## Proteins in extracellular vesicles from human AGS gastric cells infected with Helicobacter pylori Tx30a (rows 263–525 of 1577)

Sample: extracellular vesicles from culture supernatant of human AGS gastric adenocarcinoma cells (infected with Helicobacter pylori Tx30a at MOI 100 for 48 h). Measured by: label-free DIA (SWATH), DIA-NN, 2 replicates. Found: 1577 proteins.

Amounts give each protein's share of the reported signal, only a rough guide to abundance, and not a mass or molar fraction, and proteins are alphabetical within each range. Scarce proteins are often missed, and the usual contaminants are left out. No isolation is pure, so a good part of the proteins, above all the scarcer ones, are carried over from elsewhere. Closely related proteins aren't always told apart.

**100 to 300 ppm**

| Gene | Accession | Usual location |
| --- | --- | --- |
| AARS1 | P49588 | cytoplasm and nucleus |
| ABI1 | Q8IZP0 | cytoplasm and nucleus |
| ACLY | P53396 | cytoplasm and cytosol |
| ACOT7 | O00154 | cytoplasm and cytosol |
| ACTL6A | O96019 | nucleus |
| ACTN1 | P12814 | cytoplasm and cytoskeleton |
| ADAM9 | Q13443 | cell membrane and secreted |
| ALDH7A1 | P49419 | cytoplasm and cytosol |
| ANXA11 | P50995 | cytoplasm and melanosome |
| ANXA3 | P12429 |  |
| AP2B1 | P63010 | cell membrane and membrane |
| AP2M1 | Q96CW1 | cell membrane and membrane |
| APEH | P13798 | cytoplasm |
| APRT | P07741 | cytoplasm |
| ARCN1 | P48444 | cytoplasm and Golgi |
| ARF4 | P18085 | Golgi and membrane |
| ARPC2 | O15144 | cytoplasm and cytoskeleton |
| ARPC4 | P59998 | cytoplasm and cytoskeleton |
| ASNS | P08243 |  |
| ATIC | P31939 | cytoplasm and cytosol |
| ATP1B1 | P05026 | cell membrane and apical cell membrane |
| ATP2B1 | P20020 | cell membrane and basolateral cell membrane |
| ATP2B4 | P23634 | cell membrane and cell projection |
| ATP6V1A | P38606 | cytoplasm and cytosol |
| ATXN10 | Q9UBB4 | cytoplasm and perinuclear region |
| BCAM | P50895 | cell membrane |
| BST2 | Q10589 | Golgi and cell membrane |
| CALM1/CALM2/CALM3 | P0DP23 | cytoplasm and cytoskeleton |
| CAND1 | Q86VP6 | cytoplasm and nucleus |
| CAPN1 | P07384 | cytoplasm and cell membrane |
| CAPZA2 | P47755 |  |
| CASK | O14936 | nucleus and cytoplasm |
| CCDC22 | O60826 | endosome and cytoplasm |
| CCN2 | P29279 | secreted and extracellular space |
| CCT4 | P50991 | cytoplasm and melanosome |
| CD47 | Q08722 | cell membrane |
| CD55 | P08174 | cell membrane and secreted |
| CDC42 | P60953 | cell membrane and cytoplasm |
| CHMP1A | Q9HD42 | cytoplasm and endosome membrane |
| CHMP4B | Q9H444 | cytoplasm and cytosol |
| CIB1 | Q99828 | membrane and cell membrane |
| CLDN7 | O95471 | cell membrane and basolateral cell membrane |
| CLTA | P09496 | cytoplasmic vesicle membrane and membrane |
| CLU | P10909 | secreted and cytoplasm |
| COPB1 | P53618 | cytoplasm and Golgi |
| COPG1 | Q9Y678 | cytoplasm and Golgi |
| CRABP2 | P29373 | cytoplasm and endoplasmic reticulum |
| CTBP2 | P56545 | nucleus and synapse |
| CTNNB1 | P35222 | cytoplasm and nucleus |
| CTSC | P53634 | lysosome |
| CTSH | P09668 | lysosome |
| DDB1 | Q16531 | cytoplasm and nucleus |
| DDX17 | Q92841 | nucleus and nucleolus |
| DDX21 | Q9NR30 | nucleus and nucleolus |
| DDX39B | Q13838 | nucleus and cytoplasm |
| DHX9 | Q08211 | nucleus and nucleoplasm |
| DIP2A | Q14689 | cell membrane and mitochondrion |
| DKC1 | O60832 | nucleus and nucleolus |
| DNAJA1 | P31689 | membrane and cytoplasm |
| DPYSL2 | Q16555 | cytoplasm and cytosol |
| DSTN | P60981 |  |
| DYNC1H1 | Q14204 | cytoplasm and cytoskeleton |
| DYNLL1 | P63167 | cytoplasm and cytoskeleton |
| EHD2 | Q9NZN4 | cell membrane and membrane |
| EHD4 | Q9H223 | early endosome membrane and recycling endosome membrane |
| EIF2S1 | P05198 | cytoplasm and stress granule |
| EIF2S3 | P41091 | cytoplasm and cytosol |
| EIF3L | Q9Y262 | cytoplasm |
| EIF4A1 | P60842 | cytoplasm and perinuclear region |
| EIF4A3 | P38919 | nucleus and cytoplasm |
| EPCAM | P16422 | lateral cell membrane and cell junction |
| EPPK1 | P58107 | cytoplasm and cytoskeleton |
| EPRS1 | P07814 | cytoplasm and cytosol |
| FBL | P22087 | nucleus and nucleolus |
| FLNB | O75369 | cytoplasm and cell cortex |
| FTH1 | P02794 | cytoplasm and lysosome |
| FTL | P02792 | cytoplasmic vesicle and autophagosome |
| G6PD | P11413 | cytoplasm and cytosol |
| GALC | P54803 | lysosome |
| GANAB | Q14697 | endoplasmic reticulum and Golgi |
| GARS1 | P41250 | cytoplasm and cell projection |
| GBA1 | P04062 | lysosome |
| GDI2 | P50395 | cytoplasm and membrane |
| GFPT1 | Q06210 |  |
| GNAI2 | P04899 | cytoplasm and cytoskeleton |
| GNAI3 | P08754 | cytoplasm and cell membrane |
| GNAS | P63092 | cell membrane |
| GNB2 | P62879 | cytoplasm and perinuclear region |
| GNG12 | Q9UBI6 | cell membrane |
| GPC1 | P35052 | cell membrane and endosome |
| GRB2 | P62993 | nucleus and cytoplasm |
| GSTP1 | P09211 | cytoplasm and mitochondrion |
| H2AC21 | Q8IUE6 | nucleus and chromosome |
| HAPLN3 | Q96S86 | secreted and extracellular space |
| HDAC1 | Q13547 | nucleus |
| HEXB | P07686 | lysosome and cytoplasmic vesicle |
| HINT1 | P49773 | cytoplasm and nucleus |
| HNRNPU | Q00839 | nucleus and chromosome |
| HS3ST1 | O14792 | Golgi |
| HSPA5 | P11021 | endoplasmic reticulum and melanosome |
| IGSF3 | O75054 | membrane |
| IMPDH2 | P12268 | cytoplasm and nucleus |
| IQGAP1 | P46940 | cell membrane and nucleus |
| IST1 | P53990 | cytoplasmic vesicle and cytoplasm |
| ITGB5 | P18084 | cell membrane |
| KLK6 | Q92876 | secreted and nucleus |
| KPNB1 | Q14974 | cytoplasm and nucleus |
| KRT19 | P08727 |  |
| KRT8 | P05787 | cytoplasm and nucleus |
| LAMP1 | P11279 | lysosome and endosome membrane |
| LANCL1 | O43813 | cytoplasm and cell membrane |
| LARS1 | Q9P2J5 | cytoplasm |
| LIPG | Q9Y5X9 | secreted |
| LMNA | P02545 | nucleus and nucleoplasm |
| MARCKSL1 | P49006 | cytoplasm and cytoskeleton |
| MARS1 | P56192 | cytoplasm and cytosol |
| MELTF | P08582 | cell membrane |
| MSN | P26038 | cell membrane and cytoplasm |
| MTHFD1 | P11586 | cytoplasm |
| MYL12B/MYL12A | O14950 |  |
| NAA15 | Q9BXJ9 | cytoplasm and nucleus |
| NCSTN | Q92542 | membrane and cytoplasmic vesicle membrane |
| NECTIN2 | Q92692 | cell membrane |
| NOP2 | P46087 | nucleus and nucleolus |
| NOP56 | O00567 | nucleus and nucleolus |
| PA2G4 | Q9UQ80 | cytoplasm and nucleus |
| PAFAH1B3 | Q15102 | cytoplasm |
| PCBD1 | P61457 | cytoplasm and nucleus |
| PCBP2 | Q15366 | nucleus and cytoplasm |
| PCK2 | Q16822 | mitochondrion |
| PCNA | P12004 | nucleus |
| PFKP | Q01813 | cytoplasm |
| PFN1 | P07737 | cytoplasm and cytoskeleton |
| PGD | P52209 | cytoplasm |
| PGM2L1 | Q6PCE3 | cytoplasm and cytosol |
| PKP3 | Q9Y446 | nucleus and cell junction |
| PLAUR | Q03405 | cell membrane and cell projection |
| PLOD1 | Q02809 | rough endoplasmic reticulum membrane |
| PLOD3 | O60568 | rough endoplasmic reticulum and endoplasmic reticulum |
| PLTP | P55058 | secreted and nucleus |
| PLXNB2 | O15031 | cell membrane |
| PNP | P00491 | cytoplasm |
| PPA2 | Q9H2U2 | mitochondrion |
| PPIB | P23284 | virion and endoplasmic reticulum |
| PPP1CA | P62136 | cytoplasm and nucleus |
| PPP1CB | P62140 | cytoplasm and nucleus |
| PPP2CA | P67775 | cytoplasm and nucleus |
| PPP2R1A | P30153 | cytoplasm and nucleus |
| PRDX2 | P32119 | cytoplasm |
| PRMT5 | O14744 | cytoplasm and nucleus |
| PRPF19 | Q9UMS4 | nucleus and nucleoplasm |
| PRPF40A | O75400 | nucleus |
| PRPS2 | P11908 |  |
| PSAT1 | Q9Y617 |  |
| PSMA5 | P28066 | cytoplasm and nucleus |
| PSMB3 | P49720 | cytoplasm and nucleus |
| PSMB5 | P28074 | cytoplasm and nucleus |
| PSMC1 | P62191 | cytoplasm and nucleus |
| PSMC2 | P35998 | cytoplasm |
| PSMC3 | P17980 | cytoplasm and nucleus |
| PSMC4 | P43686 | cytoplasm and nucleus |
| PSMC5 | P62195 | cytoplasm and nucleus |
| PSMC6 | P62333 | cytoplasm and nucleus |
| PSMD11 | O00231 | nucleus and cytoplasm |
| PSMD13 | Q9UNM6 |  |
| PSMD14 | O00487 |  |
| PSMD2 | Q13200 |  |
| PTGES3 | Q15185 | cytoplasm |
| PTK7 | Q13308 | membrane and cell junction |
| PTPRF | P10586 | membrane |
| PVR | P15151 | cell membrane and secreted |
| QARS1 | P47897 | cytoplasm and cytosol |
| RAB1A | P62820 | Golgi and endoplasmic reticulum |
| RAB35 | Q15286 | cell membrane and membrane |
| RAB6A | P20340 | Golgi and cytoplasmic vesicle |
| RAB7A | P51149 | cytoplasmic vesicle and phagosome membrane |
| RALB | P11234 | cell membrane and midbody |
| RARS1 | P54136 | cytoplasm and cytosol |
| RBBP4 | Q09028 | nucleus and chromosome |
| RBM39 | Q14498 | nucleus |
| RCC2 | Q9P258 | nucleus and nucleolus |
| ROR1 | Q01973 | membrane and cell projection |
| RPL10 | P27635 | cytoplasm |
| RPL12 | P30050 | cytoplasm |
| RPL18A | Q02543 | cytoplasm |
| RPL26/RPL26L1 | P61254 | cytoplasm |
| RPL3 | P39023 | nucleus and nucleolus |
| RPL30 | P62888 | cytoplasm |
| RPL36 | Q9Y3U8 | cytoplasm and cytosol |
| RPL7A | P62424 | cytoplasm |
| RPLP0 | P05388 | nucleus and cytoplasm |
| RPLP2 | P05387 |  |
| RPS20 | P60866 | cytoplasm |
| RPS23 | P62266 | cytoplasm and cytosol |
| RPS5 | P46782 | cytoplasm and nucleus |
| RRAS | P10301 | cell membrane |
| RSL1D1 | O76021 | nucleus and nucleolus |
| RTCB | Q9Y3I0 | nucleus and cytoplasm |
| RUVBL1 | Q9Y265 | nucleus and nucleoplasm |
| S100A11 | P31949 | cytoplasm and nucleus |
| S100A14 | Q9HCY8 | cytoplasm |
| S100A16 | Q96FQ6 | nucleus and nucleolus |
| SARS1 | P49591 | cytoplasm and nucleus |
| SF3B1 | O75533 | nucleus |
| SHMT2 | P34897 | mitochondrion and cytoplasm |
| SLC12A2 | P55011 | basolateral cell membrane |
| SLC16A3 | O15427 | cell membrane and basolateral cell membrane |
| SLC1A4 | P43007 | membrane and melanosome |
| SLC38A2 | Q96QD8 | cell membrane |
| SLC44A1 | Q8WWI5 | cell membrane and mitochondrion |
| SND1 | Q7KZF4 | cytoplasm and nucleus |
| SNRNP200 | O75643 | nucleus |
| SNRNP70 | P08621 | nucleus and nucleoplasm |
| SNRPD1 | P62314 | cytoplasm and cytosol |
| SNRPD2 | P62316 | cytoplasm and cytosol |
| SNRPF | P62306 | cytoplasm and cytosol |
| SNRPGP15/SNRPG | A8MWD9 | nucleus |
| SOD1 | P00441 | cytoplasm and nucleus |
| SPTBN1 | Q01082 | cytoplasm and cytoskeleton |
| SRM | P19623 |  |
| SRSF7 | Q16629 | nucleus and cytoplasm |
| SYPL1 | Q16563 | cytoplasmic vesicle membrane and melanosome |
| TAGLN2 | P37802 |  |
| TALDO1 | P37837 | nucleus and cytoplasm |
| TARS1 | P26639 | cytoplasm |
| TBCA | O75347 | cytoplasm and cytoskeleton |
| TEP1 | Q99973 | nucleus and chromosome |
| TKT | P29401 |  |
| TLN1 | Q9Y490 | cell projection and ruffle membrane |
| TNIK | Q9UKE5 | nucleus and cytoplasm |
| TOLLIP | Q9H0E2 | cytoplasm and endosome |
| TP53RK | Q96S44 | cytoplasm and nucleus |
| TPI1 | P60174 | cytoplasm |
| TPM3 | P06753 | cytoplasm and cytoskeleton |
| TPP1 | O14773 | lysosome and melanosome |
| TRA2A | Q13595 | nucleus |
| TSPAN1 | O60635 | cell membrane and lysosome |
| TSPAN14 | Q8NG11 | cell membrane |
| TTYH3 | Q9C0H2 | cell membrane |
| TUBB2A | Q13885 | cytoplasm and cytoskeleton |
| TUBG1 | P23258 | cytoplasm and cytoskeleton |
| UBA2 | Q9UBT2 | cytoplasm and nucleus |
| UBE2M | P61081 |  |
| UBE2V1 | Q13404 | nucleus |
| UGDH | O60701 |  |
| UGP2 | Q16851 | cytoplasm |
| USO1 | O60763 | cytoplasm and cytosol |
| VARS1 | P26640 |  |
| VASP | P50552 | cytoplasm and cytoskeleton |
| VPS26A | O75436 | cytoplasm and endosome membrane |
| VPS28 | Q9UK41 | cell membrane and late endosome membrane |
| VPS35 | Q96QK1 | cytoplasm and membrane |
| VPS36 | Q86VN1 | cytoplasm and endosome |
| VPS4A | Q9UN37 | late endosome membrane and midbody |
| VPS4B | O75351 | late endosome membrane |
| VWA1 | Q6PCB0 | secreted and extracellular space |
| WARS1 | P23381 | cytoplasm |
| WDR77 | Q9BQA1 | nucleus and cytoplasm |
| XRCC5 | P13010 | nucleus and nucleolus |
| XRCC6 | P12956 | nucleus and chromosome |
| YWHAB | P31946 | cytoplasm and melanosome |
| YWHAE | P62258 | nucleus and cytoplasm |
| YWHAG | P61981 | cytoplasm and cytosol |